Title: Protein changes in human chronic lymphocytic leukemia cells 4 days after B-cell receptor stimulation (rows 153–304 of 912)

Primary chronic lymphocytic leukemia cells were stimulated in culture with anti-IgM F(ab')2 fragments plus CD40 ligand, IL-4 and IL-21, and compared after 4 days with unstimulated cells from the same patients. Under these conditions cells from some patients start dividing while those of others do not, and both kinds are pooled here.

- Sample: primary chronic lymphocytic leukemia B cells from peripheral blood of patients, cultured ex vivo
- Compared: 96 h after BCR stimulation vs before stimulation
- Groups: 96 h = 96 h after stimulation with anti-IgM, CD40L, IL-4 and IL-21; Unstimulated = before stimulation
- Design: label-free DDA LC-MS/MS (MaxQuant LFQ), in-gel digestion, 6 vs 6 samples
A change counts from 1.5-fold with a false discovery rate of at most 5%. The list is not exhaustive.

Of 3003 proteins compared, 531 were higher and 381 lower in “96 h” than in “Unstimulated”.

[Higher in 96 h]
Gene,Protein id,Name,Factor,q
BID,P55957,BH3-interacting domain death agonist,4.6×,0.01
CLUH,O75153,Clustered mitochondria protein homolog,4.6×,0.006
APOL2,Q9BQE5,Apolipoprotein L2,4.6×,0.01
HLA-DQB1,P01920,"HLA class II histocompatibility antigen, DQ beta 1 chain",4.5×,7e-06
CTSB,P07858,Cathepsin B,4.5×,0.0004
RPL18A,Q02543,Large ribosomal subunit protein eL20,4.5×,0.002
RPS8,P62241,Small ribosomal subunit protein eS8,4.4×,0.0003
HLA-A,P04439,"HLA class I histocompatibility antigen, A alpha chain",4.4×,2e-05
PCNA,P12004,Proliferating cell nuclear antigen,4.4×,3e-05
PABPC4,Q13310,Polyadenylate-binding protein 4,4.3×,0.0002
RPL5,P46777,Large ribosomal subunit protein uL18,4.2×,0.0005
MVD,P53602,Diphosphomevalonate decarboxylase,4.2×,0.0007
AARS1,P49588,"Alanine--tRNA ligase, cytoplasmic",4.1×,2e-06
GARS1,P41250,Glycine--tRNA ligase,4.1×,2e-06
NAA25,Q14CX7,"N-alpha-acetyltransferase 25, NatB auxiliary subunit",4×,0.0001
RPS13,P62277,Small ribosomal subunit protein uS15,4×,0.0006
HLA-B,P01889,"HLA class I histocompatibility antigen, B alpha chain",4×,2e-05
TTC39C,Q8N584,Tetratricopeptide repeat protein 39C,4×,0.01
TOR3A,Q9H497,Torsin-3A,4×,0.0007
LARP1,Q6PKG0,La-related protein 1,3.9×,0.0003
ZYX,Q15942,Zyxin,3.7×,0.0003
DHPS,P49366,Deoxyhypusine synthase,3.7×,0.004
HYOU1,Q9Y4L1,Hypoxia up-regulated protein 1,3.7×,9e-06
ABCF2,Q9UG63,ATP-binding cassette sub-family F member 2,3.7×,0.003
IPO4,Q8TEX9,Importin-4,3.7×,3e-05
DCAF1,Q9Y4B6,DDB1- and CUL4-associated factor 1,3.7×,0.003
PTPN1,P18031,Tyrosine-protein phosphatase non-receptor type 1,3.7×,4e-05
GPR183,P32249,G-protein coupled receptor 183,3.7×,0.02
PASK,Q96RG2,PAS domain-containing serine/threonine-protein kinase,3.6×,0.0001
NSDHL,Q15738,"Sterol-4-alpha-carboxylate 3-dehydrogenase, decarboxylating",3.6×,0.0006
RHOF,Q9HBH0,Rho-related GTP-binding protein RhoF,3.6×,0.005
GBF1,Q92538,Golgi-specific brefeldin A-resistance guanine nucleotide exchange factor 1,3.6×,6e-05
RPL27A,P46776,Large ribosomal subunit protein uL15,3.6×,0.003
GLB1,P16278,Beta-galactosidase,3.5×,0.001
B2M,P61769,Beta-2-microglobulin,3.5×,9e-06
HLA-DQA2,P01906,"HLA class II histocompatibility antigen, DQ alpha 2 chain",3.5×,0.003
GFPT1,Q06210,Glutamine--fructose-6-phosphate aminotransferase [isomerizing] 1,3.5×,0.0007
HDLBP,Q00341,Vigilin,3.5×,2e-05
NRDC,O43847,Nardilysin,3.4×,0.0001
HLA-DRB1,P01911,"HLA class II histocompatibility antigen, DRB1 beta chain",3.4×,6e-07
BCAT1,P54687,"Branched-chain-amino-acid aminotransferase, cytosolic",3.4×,0.002
NECAP2,Q9NVZ3,Adaptin ear-binding coat-associated protein 2,3.3×,0.0001
RPS2,P15880,Small ribosomal subunit protein uS5,3.3×,0.0006
RPS11,P62280,Small ribosomal subunit protein uS17,3.3×,0.0005
RPS18,P62269,Small ribosomal subunit protein uS13,3.3×,0.0001
HSP90AB2P,Q58FF8,Putative heat shock protein HSP 90-beta 2,3.2×,0.0005
IRF5,Q13568,Interferon regulatory factor 5,3.2×,0.001
IFIH1,Q9BYX4,Interferon-induced helicase C domain-containing protein 1,3.1×,0.004
TMX2,Q9Y320,Thioredoxin-related transmembrane protein 2,3.1×,0.005
FNBP1,Q96RU3,Formin-binding protein 1,3.1×,6e-06
ALDH18A1,P54886,Delta-1-pyrroline-5-carboxylate synthase,3.1×,0.0002
LARP4B,Q92615,La-related protein 4B,3.1×,0.01
SMC4,Q9NTJ3,Structural maintenance of chromosomes protein 4,3.1×,0.04
RPS3A,P61247,Small ribosomal subunit protein eS1,3.1×,0.0005
UCHL1,P09936,Ubiquitin carboxyl-terminal hydrolase isozyme L1,3.1×,0.009
GSTP1,P09211,Glutathione S-transferase P,3×,9e-05
PALM2AKAP2,Q9Y2D5,PALM2-AKAP2 fusion protein,3×,0.0006
HLA-DPB1,P04440,"HLA class II histocompatibility antigen, DP beta 1 chain",3×,5e-05
MANF,P55145,Mesencephalic astrocyte-derived neurotrophic factor,3×,6e-05
POR,P16435,NADPH--cytochrome P450 reductase,3×,9e-05
HLA-DPA1,P20036,"HLA class II histocompatibility antigen, DP alpha 1 chain",3×,0.0003
CTPS1,P17812,CTP synthase 1,3×,8e-05
BTF3,P20290,Transcription factor BTF3,2.9×,0.003
HLA-DRA,P01903,"HLA class II histocompatibility antigen, DR alpha chain",2.9×,5e-06
YARS1,P54577,"Tyrosine--tRNA ligase, cytoplasmic",2.9×,2e-05
TOM1,O60784,Target of Myb1 membrane trafficking protein,2.9×,0.0002
NCF2,P19878,Neutrophil cytosol factor 2,2.9×,0.001
IARS1,P41252,"Isoleucine--tRNA ligase, cytoplasmic",2.9×,5e-06
TARS2,Q9BW92,"Threonine--tRNA ligase, mitochondrial",2.9×,0.0001
DDX47,Q9H0S4,Probable ATP-dependent RNA helicase DDX47,2.9×,0.003
RPL35A,P18077,Large ribosomal subunit protein eL33,2.9×,0.002
JAK3,P52333,Tyrosine-protein kinase JAK3,2.9×,0.04
RPS4X,P62701,"Small ribosomal subunit protein eS4, X isoform",2.8×,0.0003
PSPH,P78330,Phosphoserine phosphatase,2.8×,0.0009
IDE,P14735,Insulin-degrading enzyme,2.8×,0.0002
RPL31,P62899,Large ribosomal subunit protein eL31,2.8×,0.001

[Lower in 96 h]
Gene,Protein id,Name,Factor,q
SCRN2,Q96FV2,Secernin-2,2.6×,0.005
HLA-DOA,P06340,"HLA class II histocompatibility antigen, DO alpha chain",2.6×,0.0003
UBASH3B,Q8TF42,Ubiquitin-associated and SH3 domain-containing protein B,2.6×,0.0004
DGKA,P23743,Diacylglycerol kinase alpha,2.5×,9e-05
KDM5A,P29375,Lysine-specific demethylase 5A,2.5×,0.03
INPP5F,Q9Y2H2,Phosphatidylinositide phosphatase SAC2,2.5×,0.0002
SMCHD1,A6NHR9,Structural maintenance of chromosomes flexible hinge domain-containing protein 1,2.5×,6e-06
PDP1,Q9P0J1,"[Pyruvate dehydrogenase [acetyl-transferring]]-phosphatase 1, mitochondrial",2.5×,0.0005
HLA-DOB,P13765,"HLA class II histocompatibility antigen, DO beta chain",2.5×,0.0003
APOBEC3F,Q8IUX4,DNA dC->dU-editing enzyme APOBEC-3F,2.5×,0.001
HVCN1,Q96D96,Voltage-gated hydrogen channel 1,2.5×,0.0007
LTA4H,P09960,Leukotriene A-4 hydrolase,2.4×,5e-05
ALDH3A2,P51648,Aldehyde dehydrogenase family 3 member A2,2.4×,0.0009
NAAA,Q02083,N-acylethanolamine-hydrolyzing acid amidase,2.4×,0.004
RIGI,O95786,Antiviral innate immune response receptor RIG-I,2.4×,0.0002
GALM,Q96C23,Galactose mutarotase,2.4×,0.001
APPL1,Q9UKG1,DCC-interacting protein 13-alpha,2.4×,5e-05
SLFN5,Q08AF3,Schlafen family member 5,2.4×,0.0008
LCK,P06239,Tyrosine-protein kinase Lck,2.4×,0.007
CDK14,O94921,Cyclin-dependent kinase 14,2.4×,0.006
SUN2,Q9UH99,SUN domain-containing protein 2,2.4×,7e-05
EXOSC9,Q06265,Exosome complex component RRP45,2.4×,0.008
ACSF2,Q96CM8,"Medium-chain acyl-CoA ligase ACSF2, mitochondrial",2.3×,0.004
LIMD2,Q9BT23,LIM domain-containing protein 2,2.3×,0.0002
SAMD9,Q5K651,Sterile alpha motif domain-containing protein 9,2.3×,0.0002
DOCK11,Q5JSL3,Dedicator of cytokinesis protein 11,2.3×,0.002
CISD1,Q9NZ45,CDGSH iron-sulfur domain-containing protein 1,2.3×,0.006
PTPN12,Q05209,Tyrosine-protein phosphatase non-receptor type 12,2.3×,0.0006
GPX1,P07203,Glutathione peroxidase 1,2.3×,0.0008
AK1,P00568,Adenylate kinase isoenzyme 1,2.2×,0.001
PRKCB,P05771,Protein kinase C beta type,2.2×,0.0002
GLYR1,Q49A26,Cytokine-like nuclear factor N-PAC,2.2×,0.0002
PYCARD,Q9ULZ3,Apoptosis-associated speck-like protein containing a CARD,2.2×,0.0007
AIDA,Q96BJ3,"Axin interactor, dorsalization-associated protein",2.2×,0.004
ARHGAP17,Q68EM7,Rho GTPase-activating protein 17,2.2×,6e-05
LGALS1,P09382,Galectin-1,2.2×,0.001
LHPP,Q9H008,Phospholysine phosphohistidine inorganic pyrophosphate phosphatase,2.2×,0.0007
ISG20,Q96AZ6,Interferon-stimulated gene 20 kDa protein,2.2×,0.003
GUSB,P08236,Beta-glucuronidase,2.2×,0.04
FCSK,Q8N0W3,L-fucose kinase,2.2×,0.02
HPCAL1/HPCA,P37235,Hippocalcin-like protein 1,2.2×,0.002
BCKDHB,P21953,"2-oxoisovalerate dehydrogenase subunit beta, mitochondrial",2.2×,0.001
LGALS9,O00182,Galectin-9,2.2×,0.004
FTH1,P02794,Ferritin heavy chain,2.2×,0.001
ACO1,P21399,Cytoplasmic aconitate hydratase,2.2×,0.006
ARHGEF18,Q6ZSZ5,Rho guanine nucleotide exchange factor 18,2.1×,0.003
NUCKS1,Q9H1E3,Nuclear ubiquitous casein and cyclin-dependent kinase substrate 1,2.1×,0.03
PTPN2,P17706,Tyrosine-protein phosphatase non-receptor type 2,2.1×,0.004
FLI1,Q01543,Friend leukemia integration 1 transcription factor,2.1×,0.008
MORC3,Q14149,MORC family CW-type zinc finger protein 3,2.1×,0.02
ARHGEF6,Q15052,Rho guanine nucleotide exchange factor 6,2.1×,0.001
IL16,Q14005,Pro-interleukin-16,2.1×,6e-05
FOXP1,Q9H334,Forkhead box protein P1,2.1×,0.01
TSTD1,Q8NFU3,Thiosulfate:glutathione sulfurtransferase,2.1×,0.003
MPI,P34949,Mannose-6-phosphate isomerase,2.1×,0.002
ACSS1,Q9NUB1,"Acetyl-coenzyme A synthetase 2-like, mitochondrial",2.1×,0.01
HDGFL2,Q7Z4V5,Hepatoma-derived growth factor-related protein 2,2.1×,0.001
CHMP1B,Q7LBR1,Charged multivesicular body protein 1b,2.1×,0.008
ADPRS,Q9NX46,ADP-ribosylhydrolase ARH3,2.1×,0.0002
MPG,P29372,DNA-3-methyladenine glycosylase,2.1×,0.0005
ARHGDIB,P52566,Rho GDP-dissociation inhibitor 2,2.1×,0.007
CD5,P06127,T-cell surface glycoprotein CD5,2.1×,0.006
BTLA,Q7Z6A9,B- and T-lymphocyte attenuator,2.1×,0.008
GCLC,P48506,Glutamate--cysteine ligase catalytic subunit,2.1×,0.0006
CYB561A3,Q8NBI2,Lysosomal membrane ascorbate-dependent ferrireductase CYB561A3,2×,0.04
CRIP1,P50238,Cysteine-rich protein 1,2×,0.04
NDRG1,Q92597,Protein NDRG1,2×,0.005
PTPN6,P29350,Tyrosine-protein phosphatase non-receptor type 6,2×,0.0005
WDR81,Q562E7,WD repeat-containing protein 81,2×,0.004
DDAH2,O95865,Putative hydrolase DDAH2,2×,0.02
DIP2B,Q9P265,Disco-interacting protein 2 homolog B,2×,0.008
PML,P29590,Protein PML,2×,7e-05
PTK2B,Q14289,Protein-tyrosine kinase 2-beta,2×,0.004
NUMA1,Q14980,Nuclear mitotic apparatus protein 1,2×,7e-05
ARHGAP24,Q8N264,Rho GTPase-activating protein 24,2×,0.001
PCIF1,Q9H4Z3,mRNA (2'-O-methyladenosine-N(6)-)-methyltransferase,2×,0.001